# Canis lupus CAVIN1 Caveolae associated protein 1

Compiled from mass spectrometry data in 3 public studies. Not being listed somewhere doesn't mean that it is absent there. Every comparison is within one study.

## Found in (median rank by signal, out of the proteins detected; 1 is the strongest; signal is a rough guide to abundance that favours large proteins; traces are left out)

• endothelial colony-forming cells: rank 62 of 7200 (1 study)
• MDCK cells (Canis lupus familiaris with Influenza A virus): rank 250 of 1300 (1 study)
• SI-6 cells (Canis lupus familiaris with Influenza A virus): rank 280 of 1300 (1 study)
• mammary tumor: rank 1400 of 2000 (1 study)